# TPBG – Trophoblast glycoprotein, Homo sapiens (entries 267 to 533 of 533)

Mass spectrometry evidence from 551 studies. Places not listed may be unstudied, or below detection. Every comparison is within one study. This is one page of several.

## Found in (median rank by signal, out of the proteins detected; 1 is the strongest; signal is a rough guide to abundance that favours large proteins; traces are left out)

kidney tubular epithelial cells  #5300 of 9200 (1 study)
head and neck squamous cell carcinoma tumor  #5300 of 9200 (1 study)
enteroids  #4400 of 6300 (1 study)
iPSC-derived neurons  #4600 of 6800 (2 studies, 4500 to 4700)
LS180 cells  #5800 of 11000 (1 study)
A549-hACE2 cells (Homo sapiens with Severe acute respiratory syndrome coronavirus 2)  #4600 of 6700 (1 study)
SNU-C5 cells  #5000 of 8000 (1 study)
prefrontal cortex  #5200 of 8500 (1 study)
A549-hACE2 cells  #4700 of 6700 (1 study)
HT-29 cells  #5400 of 9100 (3 studies, 2700 to 5800)
WM239A cells  #4800 of 7100 (1 study)
NCI-H929 cells  #5400 of 8500 (1 study)
iPSC-derived neuronal cells  #5200 of 7600 (1 study)
iPSC-derived neural cells  #5400 of 8300 (1 study)
Mast97 cells  #5600 of 8700 (1 study)
ovarian tumor  #5400 of 8100 (2 studies, 5100 to 5800)
lung endothelial cells  #5700 of 8500 (1 study)
SEM cells  #5600 of 8100 (1 study)
HMC3 cells  #5600 of 8200 (1 study)
lung  #6300 of 9800 (2 studies, 6100 to 6600)
induced neurons  #6000 of 8700 (2 studies, 5200 to 6800)
iPSC-derived dopaminergic neurons  #6100 of 8800 (1 study)
SK-MEL-28 cells  #6800 of 11000 (1 study)

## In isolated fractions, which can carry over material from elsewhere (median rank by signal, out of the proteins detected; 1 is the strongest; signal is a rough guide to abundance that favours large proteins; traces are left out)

PANC-1 cells, cell surface  #18 of 1400 (1 study)
pancreatic stellate cells, cell surface  #42 of 1800 (1 study)
SUP-B15 cells, cell surface  #61 of 2300 (1 study)
T128 cells, cell surface  #140 of 2800 (1 study)
N/TERT keratinocytes, cell surface  #150 of 2800 (1 study)
HFFF-TERT fibroblasts, cell surface  #130 of 1900 (2 studies, 110 to 160)
trophectoderm stem cells, extracellular vesicles  #150 of 2300 (1 study)
trophectoderm stem cells, cell surface  #100 of 1000 (1 study)
SEM cells, cell surface  #160 of 2400 (1 study)
HF-TERT fibroblasts, cell surface (Homo sapiens with human cytomegalovirus)  #140 of 1700 (1 study)
OVCAR-8 cells, cell surface  #130 of 1300 (1 study)
HaCaT cells, cell surface  #150 of 1100 (1 study)
MDA-MB-231 cells, cell surface  #82 of 310 (2 studies, 47 to 120)
THP-1 cells, cell surface  #120 of 540 (1 study)
PC-3 cells, extracellular vesicles  #140 of 670 (1 study)
IMR-90 cells, lysosomes  #200 of 1300 (1 study)
pancreatic cancer cell lines, cell surface  #320 of 3600 (1 study)
PANC-1 cells, extracellular vesicles  #300 of 2500 (1 study)
MCF7 cells, membrane and organelle fraction  #260 of 1800 (1 study)
MIA PaCa-2 cells, cell surface  #270 of 1300 (1 study)
cardiac progenitor cells, extracellular vesicles  #310 of 1300 (1 study)
SH-SY5Y cells, cell surface  #430 of 2300 (1 study)
MRC-5 cells, membranes  #470 of 2800 (1 study)
glioma cells, extracellular vesicles  #280 of 980 (1 study)
HEK293T cells, lysosomes  #480 of 2700 (1 study)
vascular smooth muscle cells, extracellular vesicles  #600 of 3900 (1 study)
rhabdomyosarcoma cells, membranes  #660 of 4500 (1 study)
SK-N-AS cells, plasma membrane  #660 of 4400 (1 study)
plasma cells, cell surface  #610 of 3500 (1 study)
BV-173 cells, cell surface  #520 of 2500 (1 study)
PANC-1 cells, culture medium  #370 of 1200 (1 study)
virions (Human betaherpesvirus 5 with Homo sapiens)  #580 of 2800 (1 study)
ascites, extracellular vesicles  #620 of 2900 (1 study)
neuroblastoma xenograft, plasma membrane  #920 of 4200 (1 study)
fibroblasts, mitochondria  #700 of 2300 (1 study)
IMR-90 cells, soluble fraction  #1500 of 7100 (1 study)
LAPC-4 cells, extracellular vesicles  #1300 of 5600 (1 study)
SH-SY5Y cells, plasma membrane  #1200 of 4600 (1 study)
foreskin fibroblasts, cytoplasm  #1400 of 5900 (1 study)
HEK293 cells, mitochondria  #1500 of 7000 (2 studies, 1200 to 1800)
HEK293T cells, microsomes  #1500 of 5600 (1 study)
NBL-S cells, plasma membrane  #1400 of 4800 (1 study)
A549 cells, late endosomes (Homo sapiens with Influenza A virus)  #1900 of 7200 (1 study)
A549 cells, early endosomes (Homo sapiens with Influenza A virus)  #1900 of 7400 (1 study)
engineered vascular tissue, soluble extract  #2000 of 8100 (1 study)

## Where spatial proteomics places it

plasma membrane  MRC-5 cells, fibroblasts, HFFF2 cells, U2OS cells, HEK293 cells, THP-1 cells, CFBE41o- cells, A549 cells

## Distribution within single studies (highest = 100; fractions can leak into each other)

thyroid cancer cells 100, upper aerodigestive tract cancer cell lines 49, urinary tract cancer cells 41, bone cancer cell lines 37, down to haematopoietic and lymphoid cancer cell lines 6
fractions of HEK293 cells: plasma membrane 100, crude membranes 12, cytosol 6, whole 4
BT-549 cells 100, MCF7 cells 91, HCC70 cells 70, LCC2 cells 68, down to HCC1569 cells 40
MCF7 cells 100, T47D cells 61, MDA-MB-157 cells 55, SUM149PT cells 53, down to HCC38 cells 42
MDA-MB-468 cells 100, HCC1937 cells 77, BT-549 cells 73, MDA-MB-231 cells 58, down to HCC2157 cells 36
hepatic stellate cells 100, liver sinusoidal endothelial cells 22, hepatocytes 2
embryoid bodies 100, foreskin fibroblasts 43, induced pluripotent stem cells 17
embryoid bodies 100, foreskin fibroblasts 62, embryonic stem cells 27
SUP-B15 cells cell surface 100, SEM cells cell surface 48, BV-173 cells cell surface 6, TOM-1 cells cell surface 4, down to EBV B lymphoblastoid cells cell surface 1
RPMI-7951 cells 100, SK-MEL-3 cells 36, A375 cells 22, G-361 cells 7, down to SK-MEL-1 cells 2
SUP-B15 cells 100, COG-LL-319h cells 61, SEM cells 58, MHH-CALL-3 cells 52, down to MOLT-3 cells 4
MCF7 cells extracellular vesicles 100, ZR-75 cells extracellular vesicles 22, MDA-MB-231 cells extracellular vesicles 22, MDA-MB-453 cells extracellular vesicles 3
SU.86.86 cells 100, KYSE-270 cells 77, TT cells 68
foreskin fibroblasts 100, 2102Ep cells 23, embryonic stem cells 11
induced pluripotent stem cells 100, iPSC-derived endothelial cells 95, HUVEC 22
fractions of trophectoderm stem cells: extracellular vesicles 100, nanovesicles 8, whole 5
CAL-33 cells 100, SK-N-AS cells 85, HEK293T cells 19, Jurkat cells 4
MCF7 cells 100, NCI-H2030 cells 99, A431 cells 39, LPS141 cells 36, down to SK-MEL-147 cells 4
MCF7 cells 100, GAMG cells 14, A549 cells 9, U2OS cells 6, down to HepG2 cells 1
astrocytes 100, GIN8 cells 16
astrocytes membranes 100, GIN8 cells membranes 26
CaOV3 cells 100, ES-2 cells 26, OVSAHO cells 18, SK-OV-3 cells 14, down to IGROV1 cells 5
fractions of HEK293T cells: microsomes 100, SEC61b-positive ER membrane vesicles 62, whole 53

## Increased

human 1BR3-hTERT immortalized fibroblasts; 6 Gy irradiation (48 h) vs untreated, in PBRM1 knockout cells: 1.3× (n=2)
human 22Rv1 prostate cancer cells; long-term zinc treatment vs untreated: 2.2× (n=3)
human A375 melanoma cells; gemcitabine (20 nM, 24 h) vs untreated: 1.6× (n=3)
human A549 cells; NS1 G184R vs NS1 G184 virus (F103/M106 background): quantified only in FM G184R (n=6)
human A549 cells; NS1 G184R vs NS1 G184 virus (dsRNA-binding mutant, F103/M106 background): 1.6× (n=6)
extracellular vesicles isolated from human amniotic fluid; term vs second trimester gestation: 4.5× (n=6)
brain microvessels isolated from post-mortem human cortex; development group (neonates and infants) vs children and adults: 1.7× (n=10)
human cerebral organoids derived from stem cells; day 25 vs day 0 of differentiation: 2.9× (n=4)
human cerebral organoids derived from stem cells; day 43 vs day 0 of differentiation: 1.7× (n=4)
human cerebral organoids derived from stem cells; day 70 vs day 0 of differentiation: 1.3× (n=4)
colorectal carcinoma tissue vs colorectal adenoma tissue; colorectal cancer vs adenoma: 1.9× (n=30)
primary human coronary artery endothelial cells cultured for 7 days; 1% O2 vs 20% O2 for 7 days: 4.4× (n=5)
CT5-3hTERT cancer-associated fibroblast spheroids; omipalisib vs DMSO: 1.8× (n=3)
cultured human cells (FamC set); Torin plus ATR inhibitor vs Torin alone: 1.9× (n=4)
cultured human cells (FamB set); Torin plus ATR inhibitor vs Torin alone: 1.6× (n=4)
cultured human cells; STM METTL3 inhibitor vs DMSO: 1.4× (n=4)
normal human dermal fibroblasts cultured in vitro; conversion into adipocyte-like cells vs non-converted fibroblasts: 2.3× (n=6)
embryoid bodies differentiated from human hi12 iPSCs vs human hi12 induced pluripotent stem cells; embryoid bodies vs iPSCs: 5.7× (n=3)
embryoid bodies differentiated from human H9 embryonic stem cells vs human H9 embryonic stem cells; embryoid body differentiation vs undifferentiated stem cells: 3.6× (n=3)
embryoid bodies differentiated from human HS980 embryonic stem cells vs human HS980 embryonic stem cells; embryoid body differentiation vs undifferentiated stem cells: 2.1× (n=3)
normal human epidermal keratinocytes cultured from neonatal foreskin; Q-VD-OPh vs DMSO vehicle: 1.7× (n=3)
human gingival fibroblasts cultured in vitro; HSV-1 infection 48 h vs 0 h: 1.6× (n=3)
human gingival fibroblasts cultured in vitro; HSV-1 infection 72 h vs 0 h: 1.5× (n=3)
human Hap1 cells; chloroquine vs untreated: 2.2× (n=2)
human Hap1 cells; chloroquine vs untreated, both DDI2 knockout: 1.9× (n=2)
human HEK293 cells; MRPS31 knockout vs wild type: 1.9× (n=4)
human HEK293 Flp-In T-REx cells; ILE-Deg-tFT expression vs no fusion protein: 4.5× (n=4)
human HepG2 cells; simvastatin (25 µM, 48 h) vs vehicle control: 5.7× (n=3, technical repeats)
human HFFF-TERT fibroblasts; MG132 (from 2 h after infection) vs no MG132, in vaccinia virus infection at 12 h: 1.4× (n=3)
immortalized human gingival keratinocyte HGEK-16 cells; HK83 Δtle5 Δglh vs wild-type HK83, both with A. actinomycetemcomitans JP2: 1.6× (n=6)
human HMC3 microglial cells; Torin2 (24 h) vs DMSO: 1.9× (n=3)
human HT-1080 fibrosarcoma cells; miR-940 overexpression vs control pre-miR transfection: 1.6× (n=4)
human HT-1080 fibrosarcoma cells; RSL3 vs vehicle (DMSO): 1.6× (n=3)
proliferative early-passage human IMR90 lung fibroblasts; hydrogen peroxide (2 h, lysed 24 h later) vs untreated: 1.6× (n=3)
small extracellular vesicles from the supernatant of human iPSC-derived astrocytes; JC polyomavirus infection (day 21) vs mock infection: 1.7× (n=4)
small extracellular vesicles from the supernatant of human iPSC-derived astrocytes; JC polyomavirus infection (day 28) vs mock infection: 1.9× (n=4)
human induced pluripotent stem cells differentiated into keratinocytes in culture; day 17 of differentiation vs day 0: 2.1× (n=5)
human Ff-I01 iPSCs differentiated into hepatocyte-like cells in 2D culture; day 7 of differentiation vs day 0 iPSCs: 2.2× (n=3)
human KASUMI-2 acute lymphoblastic leukemia cells; triciribine (24 h) vs DMSO (24 h): 1.3× (n=4)
kidney organoids differentiated from human induced pluripotent stem cells; day 34 vs day 22 of differentiation: 2.5× (n=3)
cell surface glycoproteins captured from human L363 multiple myeloma cells; carfilzomib-resistant vs parental: 5.2× (n=2)
lung tissue of non-small cell lung cancer patients; lung tumor vs normal tumor-adjacent tissue: 1.7× (n=25)
human MCF10A cells; TGF-β1 (10 days) vs untreated: 1.4× (n=2)
human MCF-7 breast cancer cells; FGF2 (24 h) vs control: 2.5× (n=3)
human MCF-7 breast cancer cells; FGF4 (24 h) vs control: 1.9× (n=3)
human MDA-MB-231 breast cancer cells; palbociclib (7 days) vs DMSO, in serum-containing medium: 2× (n=2)
human MDA-MB-231 breast cancer cells; palbociclib (7 days) vs DMSO, serum-free medium for the last 24 h: 1.4× (n=3)
serum-free culture medium of human MDA-MB-231 breast cancer cells; palbociclib (7 days) vs DMSO: 1.5× (n=3)
human MM.1S multiple myeloma cells; pomalidomide (24 h) vs DMSO: 2.3× (n=2)
human MM.1S multiple myeloma cells; YKL-06-102 (24 h) vs DMSO: 2.7× (n=2)
human NCI-H510 small cell lung cancer cells with doxycycline-inducible ONECUT2; ONECUT2 induction with doxycycline vs uninduced: 1.8× (n=4)
human PANC-1 pancreatic cancer cells; RMC-7977 (168 h) vs DMSO: 1.7× (n=3)
human PC3 cells; compound T (48 h) vs DMSO: 3.8× (n=3)
human RPE1 cells arrested in G1 with palbociclib; palbociclib 6 days vs 2 days: 1.3× (n=3)
human RPE1 cells arrested in G1 with palbociclib; palbociclib alone (enlarged) vs palbociclib plus Torin1 for 6 days: 1.5× (n=3)
human RPE1 cells arrested in G1 with palbociclib; enlarged cells vs contact-inhibited cells, both in palbociclib for 6 days: 1.3× (n=3)
in vitro differentiated human SGBS adipocytes; 10 µM TBBPA vs DMSO (8 days): 2.4× (n=4)
in vitro differentiated human SGBS adipocytes; 10 µM TCBPA vs DMSO (8 days): 1.8× (n=4)
human SH-SY5Y neuroblastoma cells; differentiated vs undifferentiated, wild type: 2× (n=3)
human SH-SY5Y neuroblastoma cells; FT671 vs DMSO, undifferentiated: 2.1× (n=3)
human SH-SY5Y neuroblastoma cells; retinoic acid in 10% FBS for 6 days vs undifferentiated: 2.7× (n=3)
human SH-SY5Y neuroblastoma cells; retinoic acid then retinoic acid plus TPA in 10% FBS for 6 days vs undifferentiated: 5.2× (n=3)
human SH-SY5Y neuroblastoma cells; retinoic acid then retinoic acid plus TPA in 3% FBS for 6 days vs undifferentiated: 2.6× (n=3)
full-thickness skin biopsies from leg wounds of healthy older adults; 2 days after wounding vs 1 day after wounding: 1.7× (n=14)
full-thickness skin biopsies from leg wounds of healthy older adults; 7 days after wounding vs 1 day after wounding: 1.6× (n=14)
human pluripotent stem cells differentiating into cerebral organoids; 1 day vs 0 min of differentiation: 1.9× (n=4)
human pluripotent stem cells differentiating into cerebral organoids; 4 days vs 0 min of differentiation: 4× (n=4)
human pluripotent stem cells differentiating into cerebral organoids; 8 days vs 0 min of differentiation: 5.7× (n=4)
human SW1222 colorectal cancer cells; acidic pH 6.4 vs pH 7.4, both in hypoxia: 1.9× (n=3)
human naive pluripotent stem cells differentiated in 2D culture toward trophectoderm; 2% DMSO vs N2B27 medium without DMSO: 1.8×
human U251 glioblastoma cells under continuous temozolomide treatment; temozolomide for 6 days vs untreated: 1.8× (n=5)
human VL-17A cells (HepG2 derivative overexpressing alcohol dehydrogenase and CYP2E1); 100 mM ethanol for 48 h vs untreated: 1.7× (n=5)
human WPMY-1 prostate stromal cells; miR-141 overexpression vs scrambled control: 1.5× (n=3)

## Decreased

human 22Rv1 prostate cancer cells vs human RWPE-1 benign prostate epithelial cells; 22Rv1 prostate cancer cells vs benign RWPE-1 cells, both in MEM: 4× (n=3)
human A1847 ovarian cancer cells; dBET6-resistant vs parental: 5.7× (n=4)
human A1847 ovarian cancer cells; thalidomide-degrader-resistant vs parental: 3.3× (n=4)
human A375 melanoma cells; CR-1-31-B (10 nM, 36 h) vs DMSO: 1.8× (n=4)
BRAF-inhibitor-resistant human A375R melanoma cells selected with PLX4032; CR-1-31-B (10 nM, 36 h) vs DMSO: 2.2× (n=4)
human BT-20 breast cancer cells; CD44 siRNA knockdown vs control: 1.5× (n=3)
engineered cardiac microtissues from human embryonic stem cell-derived cardiomyocytes and fibroblasts; hESC-macrophage engraftment vs no macrophages, day 3: 1.6× (n=7)
human clear cell renal cell carcinoma (ccRCC) cell line cells; STBD1 siRNA knockdown vs control siRNA: 1.6× (n=3)
cultured human cells (FamC set); Torin vs DMSO: 1.3× (n=4)
adipocytes differentiated in culture from stromal vascular fraction cells of human subcutaneous adipose tissue; rosiglitazone vs solvent control: 2.9× (n=7)
laser-microdissected epithelial cells from human fallopian tube lesions and high-grade serous carcinoma; STIL vs FOXJ1-negative epithelium: 1.6× (n=8)
human HCC827 lung adenocarcinoma cells; gefitinib-resistant HCC827/GR vs parental HCC827: 5.8× (n=3)
human HEK293 Flp-In T-REx cells; ATP5MG-tFT vs ILE-Deg-tFT expression: 2.5× (n=4)
human embryonic stem cell-derived skeletal muscle myotubes (GENEA016 line) differentiated in culture; testosterone, follistatin and myokine cocktail combined vs untreated: 2× (n=3)
human embryonic stem cell-derived skeletal muscle myotubes (GENEA016 line) differentiated in culture; follistatin vs untreated: 1.5× (n=3)
human Hs578T breast cancer cells; CD44 siRNA knockdown vs control: 2× (n=3)
human HT-1080 fibrosarcoma cells; elesclomol with CuCl2 vs vehicle (DMSO): 1.4× (n=3)
H9 human embryonic stem cells differentiating into induced neurons by NGN2 induction; day 2 vs day 0 of neuronal differentiation: 1.6× (n=2)
H9 human embryonic stem cells differentiating into induced neurons by NGN2 induction; day 4 vs day 0 of neuronal differentiation: 2.5× (n=2)
H9 human embryonic stem cells differentiating into induced neurons by NGN2 induction; day 6 vs day 0 of neuronal differentiation: 2.2× (n=2)
H9 human embryonic stem cells differentiating into induced neurons by NGN2 induction; day 8 vs day 0 of neuronal differentiation: 3.8× (n=2); this study has 2 more such comparisons
human iPSC-derived cells carrying doxycycline-inducible NGN2, cultured feeder-free; day 7 of neuronal induction vs undifferentiated iPSCs: 2.3× (n=3)
human induced pluripotent stem cells 201B7 vs human dermal fibroblasts HDF1388 in culture; iPSC 201B7 vs parental dermal fibroblasts: 4.5× (n=3)
human iPSC-derived cardiomyocytes; day 60 vs day 5 of maturation, wild type: 8.1× (n=3)
human KOLF2.1J iPSCs differentiated into neurons in culture; day 3 of neuronal differentiation vs undifferentiated iPSCs: quantified only in day 0 (n=5)
human jejunal enteroids derived from adult stem cells; apical-out suspension culture vs Matrigel culture, both in differentiation medium for 6 days: 2.9× (n=4)
human JMSU1 bladder cancer cells; erdafitinib-resistant vs parental: 1.8× (n=3)
fresh-frozen tumour tissue from patients with liver or bile duct cancers; hepatocellular carcinoma vs intrahepatic cholangiocarcinoma on normal liver: 4.7× (n=6)
human LNCaP prostate cancer cells vs human RWPE-1 benign prostate epithelial cells; LNCaP prostate cancer cells vs benign RWPE-1 cells, both in MEM: 6.7× (n=3)
MM134 human lobular carcinoma cell xenograft tumours grown intraductally in mouse mammary glands; ovariectomy with vehicle vs intact mice with vehicle: 2.3× (n=5)
human MCF7 breast cancer cells; STARD7 shRNA knockdown vs control shRNA: 1.7× (n=3)
human MCF7 breast cancer cells; long-term estrogen-deprived (LTED) vs parental, both serum-starved and unstimulated: 2.7× (n=3)
human MCF7 breast cancer cells; tamoxifen-resistant (TAMR) vs parental, both serum-starved and unstimulated: 3.5× (n=3)
human MCF7 breast cancer cells; long-term estrogen-deprived (LTED) cells in their own estrogen-free medium vs parental cells in normal medium: 3.3× (n=3)
human MCF7 breast cancer cells; tamoxifen-resistant (TAMR) cells with 4-hydroxytamoxifen vs parental cells in normal medium: 3.2× (n=3)
human MCF7 breast cancer cells; long-term estrogen deprivation vs parental regular medium: 3.2× (n=3)
human MDA-MB-468 breast cancer cells; CD44 siRNA knockdown vs control: 1.4× (n=3)
human mesenchymal stem cells during induced adipogenic differentiation; day 2 vs day 0 of adipogenic induction, no inhibitor: 1.5× (n=3)
human MRC-5 lung fibroblast cells; baicalein vs control, both stimulated with TGF-β1: 1.6× (n=3)
primary human myotubes differentiated in culture from skeletal muscle myoblasts in serum-free medium; IGF1 supplementation vs none, day 5 of differentiation: 1.6× (n=4)
human OE33 oesophageal adenocarcinoma cells; radioresistant OE33R vs parental radiosensitive OE33P: 2.6× (n=4)
pancreatic cells differentiated in vitro from human embryonic stem cell line HUES8; day 59 duct-like organoids vs day 13 pancreatic progenitors: 2× (n=3)
human PC3 prostate cancer cells vs human RWPE-1 benign prostate epithelial cells; PC3 prostate cancer cells vs benign RWPE-1 cells, both in MEM: 2.1× (n=3)
neurons differentiated from human pluripotent stem cells; fragile X syndrome vs control: 1.5× (n=4)
human ReNcell neural stem cells differentiated into neurons; day 3 vs day 0 of neuronal induction, 2D culture: 1.7× (n=2)
human ReNcell neural stem cells differentiated into neurons; day 8 vs day 0 of neuronal induction, 2D culture: 1.9× (n=2)
human ReNcell neural stem cells differentiated into neurons; day 18 vs day 0 of neuronal induction, 2D culture: 1.8× (n=2)
human RWPE-1 benign prostate epithelial cells; KSFM vs MEM culture medium in RWPE-1 cells: 2.2× (n=3)
human SUM159 breast cancer cells; MZ1-resistant vs parental: 2.7× (n=4)
human SW620 colorectal adenocarcinoma cells vs human SW480 colorectal adenocarcinoma cells; SW620 vs SW480 cells: 1.5× (n=3)
intact dorsal forebrain-enriched telencephalic organoids grown from human H9 embryonic stem cells; day 60 vs day 40: 2.7× (n=3)
post-mortem middle temporal lobe grey matter from human donors; early-onset Alzheimer's disease vs age-matched cognitively unimpaired younger controls: 1.7× (n=11)
PMA-differentiated human THP-1 macrophages; MVA infection (4 h) vs mock-infected (4 h): 1.5× (n=2)
PMA-differentiated human THP-1 macrophages; MVA infection (12 h) vs mock-infected (12 h): 1.4× (n=2)

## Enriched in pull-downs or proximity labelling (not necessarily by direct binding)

anti-HA pull-downs from human A549 cells constitutively expressing HA-tagged proteins; HA-calnexin pull-down vs HA tag alone, mock-infected: quantified only in CNX mock (n=4)
surface-biotinylated proteins from immortalized human astrocyte cell line; biotin-labelled surface pull-down vs no-biotin control: quantified only in Astro biotin (n=3)
streptavidin pull-downs of surface proximity-biotinylated proteins from human BLM melanoma cells; anti-PD-L1 proximity biotinylation pull-down vs IgG1 isotype control: 3.9× (n=3)
avidin pull-downs from cultured human epithelial cells surface-labelled on ice; furan-biotin BF with NBS oxidation vs DMSO only: quantified only in BF + NBS (n=3)
lysosome immunoprecipitations from human 293T cells expressing tagged TMEM192; TMEM192-3xHA vs TMEM192-2xFLAG IP, in parental cells: 4.7× (n=4)
lysosome immunoprecipitations from human 293T cells expressing tagged TMEM192; TMEM192-3xHA vs TMEM192-2xFLAG IP, in TECPR2 mutant cells: 3.1× (n=4)
cell surface of human 293T cells; biotinylated glycoproteins vs non-biotinylated background, parental cells: 340× (n=4)
cell surface of human 293T cells; biotinylated glycoproteins vs non-biotinylated background, TECPR2 mutant cells: 540× (n=4)
anti-FLAG pull-downs from human HEK293T cells co-expressing PLD3 and FICD; PLD3-FLAG pull-down vs untagged PLD3 control: quantified only in PLD3-FLAG bait (n=3)
surface-biotinylated proteins from human NCH82 glioblastoma cells; biotin-labelled surface pull-down vs no-biotin control: quantified only in NCH82 biotin (n=3)
streptavidin pull-downs of newly synthesized extracellular matrix proteins from human NCI-H358 lung carcinoma cells grown in decellularized rat lung scaffolds; Ac4GalNAz-labelled pull-down vs vehicle (DMSO) pull-down: quantified only in scaffold Ac4GalNAz (n=3)
streptavidin pull-downs of newly synthesized extracellular matrix proteins from human NCI-H358 lung carcinoma cell tumoroids; Ac4GalNAz-labelled pull-down vs vehicle (DMSO) pull-down: quantified only in tumoroid Ac4GalNAz (n=4)
streptavidin pull-downs from patient-derived glioblastoma culture U3047MG; endocytosed biotinylated capture vs control capture, hypoxia: quantified only in Endocytosed hypoxia (n=3)
StcE E447D mucin pull-downs from human SK-BR-3 breast cancer cell lysate vs human SK-BR-3 breast cancer cell lysate; StcE E447D pull-down vs unenriched lysate: 230× (n=3)
surface-biotinylated proteins from human U-87 MG glioblastoma cells; biotin-labelled surface pull-down vs no-biotin control: quantified only in U87 biotin (n=3)
streptavidin pull-downs from human U87MG glioma cells; surface-biotinylated capture vs control capture, hypoxia: quantified only in Surface hypoxia (n=3)
streptavidin pull-downs from human U87MG glioma cells; endocytosed biotinylated capture vs control capture, hypoxia: quantified only in Endocytosed hypoxia (n=3)

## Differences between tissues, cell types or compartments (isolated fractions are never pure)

Homo sapiens; embryonal carcinoma cells vs foreskin fibroblasts: 3.2× lower (n=3)
extracellular vesicles isolated by density gradient from postmortem brain tissue of individuals with Alzheimer's disease; density fraction 8 vs fraction 1: 4× lower (n=5)
Homo sapiens cardiac progenitor cells extracellular vesicles; P1 subpopulation vs unfractionated bulk sEVs: 2.3× higher (n=4)
Homo sapiens cardiac progenitor cells extracellular vesicles; P2 subpopulation vs unfractionated bulk sEVs: 2.1× higher (n=4)
small extracellular vesicles from human cardiac progenitor cell cultures, SEC-separated; P3 vs P2 subpopulation: 2.2× lower (n=4)
cortical brain tissue of healthy adult humans; isolated cerebral vessels vs bulk cortical tissue: 2.7× lower (n=4)
FACS-sorted cells from human cerebral organoids carrying a DCX-YFP reporter; DCX-YFP high vs DCX-YFP negative cells, time point 1: 6.8× lower (n=3)
Homo sapiens; embryonic stem cells vs foreskin fibroblasts: 6.8× lower (n=3)
Homo sapiens; fibroblasts vs iPSCs: 2.5× higher (n=3)
Homo sapiens; foreskin fibroblasts vs H9 embryonic stem cells: 2.2× higher (n=3)
Homo sapiens plasma membrane; HBMEC/ciB vs hCMEC/D3 plasma membrane: 2.9× lower (n=3)
Homo sapiens hCMEC/D3 cells; plasma membrane vs crude membrane in hCMEC/D3 cells: 1.6× higher (n=3)
Homo sapiens HEK293 cells; plasma membrane vs whole cell lysate: 24× higher (n=3)
human HEK293T cells expressing cleavable epitope-tagged SEC61b; microsomes vs cell lysate: 1.8× higher (n=3)
Homo sapiens; hepatic stellate cells vs hepatocytes: 56× higher (n=3)
Homo sapiens; HUVECs vs iPSCs: 4.3× lower (n=3)
Homo sapiens; KURAMOCHI vs CAOV3 cells: quantified only in CAOV3 (n=6)
Homo sapiens; liver sinusoidal endothelial cells vs hepatocytes: 12× higher (n=3)
Homo sapiens; MCF-7 vs HEK293 cells: 3.8× higher (n=3)
Homo sapiens extracellular vesicles; MDA-MB-231 exosomes vs MCF7 exosomes: 4.7× lower (n=4)
extracellular vesicles from human MDA-MB-231 breast cancer cells; MoVes vs small EVs: 1.6× higher (n=3)
Homo sapiens extracellular vesicles; MDA-MB-453 exosomes vs MCF7 exosomes: 28× lower (n=4)
Homo sapiens; SCC-25 cells vs HSC-6 cells: 2.9× higher (n=3)
human SW480 colorectal cancer cells; small extracellular vesicles vs cell lysate: quantified only in SW480 sEV (n=3)
human SW480 colorectal cancer cells; large extracellular vesicles vs cell lysate: quantified only in SW480 lEV (n=3)
Homo sapiens trophectoderm stem cells; extracellular vesicles vs whole cell lysate: 21× higher (n=6)
Homo sapiens extracellular vesicles; ZR-75 exosomes vs MCF7 exosomes: 4.7× lower (n=4)

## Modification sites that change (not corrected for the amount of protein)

S418 phosphorylation (Q13641): human RPE-1 retinal pigment epithelial cells; DYRK1A(WT)-SFB overexpression vs parental: 1.4× higher (n=4)
S418 phosphorylation (Q13641): human pluripotent stem cells differentiating into cerebral organoids; 1 day vs 0 min of differentiation: 1.5× higher (n=4)
S418 phosphorylation (Q13641): human pluripotent stem cells differentiating into cerebral organoids; 4 days vs 0 min of differentiation: 2.2× higher (n=4)
S418 phosphorylation (Q13641): human pluripotent stem cells differentiating into cerebral organoids; 8 days vs 0 min of differentiation: 2.8× higher (n=4)